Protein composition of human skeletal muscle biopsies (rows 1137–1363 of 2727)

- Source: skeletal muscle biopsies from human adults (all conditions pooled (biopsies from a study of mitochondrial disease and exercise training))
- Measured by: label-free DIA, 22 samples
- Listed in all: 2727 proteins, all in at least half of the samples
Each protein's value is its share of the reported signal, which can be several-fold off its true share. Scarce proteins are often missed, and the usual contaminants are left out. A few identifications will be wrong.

1137. NARS1 [O43776]  20 ppm
1138. NIT2 [Q9NQR4]  20 ppm
1139. PURA [Q00577]  20 ppm
1140. MAP2K1 [Q02750]  20 ppm
1141. TOMM20 [Q15388]  20 ppm
1142. CALD1 [Q05682]  20 ppm
1143. PRPS1 [P60891]  20 ppm
1144. PDK2 [Q15119]  20 ppm
1145. LRPAP1 [P30533]  20 ppm
1146. MACROH2A2 [A0A7I2V3R0]  20 ppm
1147. GHITM [Q9H3K2]  20 ppm
1148. KIF5B [P33176]  20 ppm
1149. YBX1 [P67809]  19 ppm
1150. ME3 [Q16798]  19 ppm
1151. TXNRD1 [Q16881]  19 ppm
1152. C11orf68 [Q9H3H3]  19 ppm
1153. LAMP2 [P13473]  19 ppm
1154. CCT5 [P48643]  19 ppm
1155. TIMM50 [Q3ZCQ8]  19 ppm
1156. PLGRKT [Q9HBL7]  19 ppm
1157. ACSS1 [Q9NUB1]  19 ppm
1158. SCRN3 [Q0VDG4]  19 ppm
1159. HMGN3 [A0A994J3W4]  19 ppm
1160. CDNF [Q49AH0]  19 ppm
1161. PTPA [Q15257]  19 ppm
1162. VPS4A [Q9UN37]  19 ppm
1163. TMEM11 [P17152]  19 ppm
1164. IVD [P26440]  19 ppm
1165. PLIN5 [Q00G26]  19 ppm
1166. CDV3 [Q9UKY7]  19 ppm
1167. AHCYL2 [Q96HN2]  19 ppm
1168. C18orf32 [Q8TCD1]  19 ppm, detected in 19 of 22
1169. ERP29 [P30040]  19 ppm
1170. CLTC [Q00610]  19 ppm
1171. ADH1B [P00325]  19 ppm
1172. VBP1 [P61758]  19 ppm
1173. IGKV3D-20 [A0A0C4DH25]  18 ppm
1174. MATR3 [P43243]  18 ppm
1175. HNRNPH3 [P31942]  18 ppm
1176. CTBP1 [Q13363]  18 ppm
1177. RPL38 [P63173]  18 ppm
1178. TIMM21 [Q9BVV7]  18 ppm
1179. SUB1 [P53999]  18 ppm
1180. PSME2 [Q9UL46]  18 ppm
1181. BDH1 [Q02338]  18 ppm
1182. GPD2 [P43304]  18 ppm
1183. CAVIN2 [O95810]  18 ppm
1184. RPL13A [P40429]  18 ppm
1185. DARS1 [P14868]  18 ppm
1186. TXNL1 [O43396]  18 ppm
1187. SYPL1 [Q16563]  18 ppm
1188. PRKAG1 [P54619]  18 ppm
1189. ANXA3 [P12429]  18 ppm
1190. PAFAH1B2 [P68402]  18 ppm
1191. CHMP1A [Q9HD42]  18 ppm
1192. TAF15 [Q92804]  18 ppm
1193. MYLK3 [Q32MK0]  18 ppm
1194. EIF6 [P56537]  17 ppm
1195. FDPS [P14324]  17 ppm
1196. GET3 [O43681]  17 ppm
1197. KRAS [P01116]  17 ppm, detected in 20 of 22
1198. TLN1 [Q9Y490]  17 ppm
1199. SEPTIN2 [Q15019]  17 ppm
1200. RPL21 [P46778]  17 ppm
1201. LMOD3 [Q0VAK6]  17 ppm
1202. OPTN [Q96CV9]  17 ppm
1203. PGLS [O95336]  17 ppm
1204. ALYREF [Q86V81]  17 ppm
1205. RNF123 [Q5XPI4]  17 ppm
1206. ISCA2 [Q86U28]  17 ppm
1207. PSMD8 [P48556]  17 ppm
1208. IGHM [P01871]  17 ppm
1209. IST1 [P53990]  17 ppm
1210. RPL13 [P26373]  17 ppm
1211. COPS3 [Q9UNS2]  17 ppm
1212. CES2 [O00748]  17 ppm
1213. DENR [O43583]  17 ppm
1214. EIF4G2 [P78344]  17 ppm
1215. ACTR3 [P61158]  17 ppm
1216. HARS1 [P12081]  17 ppm
1217. GNB1 [P62873]  16 ppm
1218. PRKG1 [Q13976]  16 ppm
1219. DMAC2L [Q99766]  16 ppm
1220. HNRNPM [P52272]  16 ppm
1221. OXCT1 [P55809]  16 ppm
1222. NLRX1 [Q86UT6]  16 ppm
1223. HMGCS2 [P54868]  16 ppm, detected in 17 of 22
1224. ATAD1 [Q8NBU5]  16 ppm
1225. HDHD5 [Q9BXW7]  16 ppm
1226. ANXA4 [P09525]  16 ppm
1227. PITHD1 [Q9GZP4]  16 ppm
1228. DDX3X [O00571]  16 ppm
1229. PPP2R2A [P63151]  16 ppm
1230. ABHD16A [O95870]  16 ppm
1231. RIDA [P52758]  16 ppm
1232. PITRM1 [Q5JRX3]  16 ppm
1233. FARSB [Q9NSD9]  16 ppm
1234. CORO7/PAM16 [P57737]  16 ppm, detected in 21 of 22
1235. DNAJC11 [Q9NVH1]  16 ppm
1236. AZGP1 [P25311]  16 ppm
1237. UBR4 [Q5T4S7]  16 ppm
1238. PLPBP [O94903]  16 ppm
1239. PFKFB2 [O60825]  16 ppm
1240. QARS1 [P47897]  16 ppm
1241. RAB14 [P61106]  16 ppm
1242. RAB2A [P61019]  16 ppm
1243. GSR [P00390]  16 ppm
1244. GNB2 [C9JIS1]  16 ppm
1245. FARSA [Q9Y285]  16 ppm
1246. NT5C [Q8TCD5]  16 ppm
1247. PSMD1 [Q99460]  16 ppm
1248. SLC27A1 [Q6PCB7]  16 ppm
1249. MYO18A [Q92614]  16 ppm
1250. MAVS [Q7Z434]  16 ppm
1251. LASP1 [Q14847]  16 ppm
1252. SLIRP [Q9GZT3]  16 ppm
1253. GLRX3 [O76003]  16 ppm
1254. PPP1R12B [A0A994J7P4]  15 ppm
1255. RPL35A [P18077]  15 ppm
1256. LRRC39 [Q96DD0]  15 ppm
1257. HDGFL2 [Q7Z4V5]  15 ppm
1258. DNPEP [Q9ULA0]  15 ppm
1259. CUL3 [Q13618]  15 ppm
1260. PRMT5 [O14744]  15 ppm
1261. IDE [A0A3B3ISG5]  15 ppm
1262. FAM98A [Q8NCA5]  15 ppm
1263. SFPQ [P23246]  15 ppm
1264. DDX19A/DDX19B [Q9NUU7]  15 ppm
1265. LAMA4 [Q16363]  15 ppm
1266. STUB1 [Q9UNE7]  15 ppm
1267. VTN [P04004]  15 ppm
1268. SERPINA3 [P01011]  15 ppm
1269. DPP3 [Q9NY33]  15 ppm
1270. SMTN [B5MCI0]  15 ppm
1271. MSRB2 [Q9Y3D2]  15 ppm
1272. CENPV [Q7Z7K6]  15 ppm
1273. STIM1 [Q13586]  15 ppm
1274. LYPLA2 [O95372]  15 ppm
1275. ADD1 [P35611]  15 ppm
1276. AGMAT [Q9BSE5]  15 ppm
1277. ME2 [P23368]  15 ppm
1278. ACSS2 [Q9NR19]  15 ppm
1279. BCKDHB [P21953]  15 ppm
1280. SEC22B [O75396]  15 ppm
1281. PERM1 [Q5SV97]  15 ppm
1282. TBCB [Q99426]  15 ppm
1283. ANP32A [P39687]  15 ppm
1284. USP15 [Q9Y4E8]  14 ppm
1285. SOD3 [P08294]  14 ppm
1286. RHOG [P84095]  14 ppm
1287. TPP2 [P29144]  14 ppm
1288. ENSA [O43768]  14 ppm
1289. CUL4A [Q13619]  14 ppm
1290. DDOST [P39656]  14 ppm
1291. PPP1R14C [Q8TAE6]  14 ppm, detected in 21 of 22
1292. PPIL1 [Q9Y3C6]  14 ppm
1293. LAMTOR5 [O43504]  14 ppm
1294. RDH13 [Q8NBN7]  14 ppm
1295. RPN2 [P04844]  14 ppm
1296. PSMD4 [P55036]  14 ppm
1297. AIP [O00170]  14 ppm, detected in 19 of 22
1298. FITM1 [A5D6W6]  14 ppm
1299. NIT1 [Q86X76]  14 ppm
1300. SCRN2 [Q96FV2]  14 ppm
1301. FAM240C [A0A1B0GVR7]  14 ppm, detected in 19 of 22
1302. ITGB1BP2 [Q9UKP3]  14 ppm
1303. EDF1 [O60869]  14 ppm
1304. CHCHD2 [Q9Y6H1]  14 ppm
1305. GMPR [P36959]  14 ppm
1306. NAA50 [Q9GZZ1]  14 ppm
1307. NQO2 [P16083]  14 ppm, detected in 13 of 22
1308. DDX6 [P26196]  14 ppm
1309. ECHDC3 [Q96DC8]  14 ppm
1310. CSDE1 [O75534]  13 ppm
1311. THAP4 [Q8WY91]  13 ppm
1312. ACAA1 [P09110]  13 ppm
1313. CYRIB [Q9NUQ9]  13 ppm
1314. ASPA [P45381]  13 ppm
1315. SARS1 [P49591]  13 ppm
1316. BGN [P21810]  13 ppm
1317. AKAP1 [Q92667]  13 ppm
1318. BST2 [Q10589]  13 ppm
1319. KPNA1 [P52294]  13 ppm
1320. NAGK [Q9UJ70]  13 ppm
1321. COPS5 [Q92905]  13 ppm
1322. CD93 [Q9NPY3]  13 ppm, detected in 21 of 22
1323. RPL18A [Q02543]  13 ppm
1324. DAP3 [P51398]  13 ppm
1325. SRP9 [P49458]  13 ppm
1326. DNAJA3 [Q96EY1]  13 ppm
1327. ADRM1 [Q16186]  13 ppm
1328. COBL [O75128]  13 ppm
1329. TPPP3 [Q9BW30]  13 ppm
1330. TMX4 [Q9H1E5]  13 ppm
1331. MT2A/MT1G/MT1X [P02795]  13 ppm
1332. NUDC [Q9Y266]  13 ppm
1333. TMT1A [Q9H8H3]  13 ppm
1334. RMDN1 [Q96DB5]  13 ppm
1335. RPS24 [P62847]  13 ppm
1336. IMPDH2 [H0Y4R1]  13 ppm
1337. GSPT2 [Q8IYD1]  13 ppm
1338. PYGB [P11216]  13 ppm
1339. RPL23 [P62829]  13 ppm
1340. PPIB [P23284]  13 ppm
1341. RNF114 [Q9Y508]  13 ppm
1342. SET [Q01105]  13 ppm
1343. CTSZ [Q9UBR2]  13 ppm
1344. COX20 [Q5RI15]  13 ppm
1345. LGALS3 [P17931]  13 ppm
1346. CPPED1 [Q9BRF8]  13 ppm
1347. GCSH [P23434]  12 ppm
1348. GRPEL1 [Q9HAV7]  12 ppm
1349. CNDP2 [Q96KP4]  12 ppm
1350. PANK4 [Q9NVE7]  12 ppm
1351. RPL10 [P27635]  12 ppm
1352. TUBB6 [Q9BUF5]  12 ppm
1353. RCN1 [Q15293]  12 ppm
1354. TNS1 [A0A494C067]  12 ppm
1355. FKBP2 [P26885]  12 ppm
1356. PRKAB2 [O43741]  12 ppm
1357. PSMD7 [P51665]  12 ppm
1358. HLA-A [P04439]  12 ppm
1359. TRIM25 [Q14258]  12 ppm
1360. EIF3D [O15371]  12 ppm
1361. MYH7B [A7E2Y1]  12 ppm
1362. NSF [P46459]  12 ppm
1363. KLHL8 [Q9P2G9]  12 ppm, detected in 11 of 22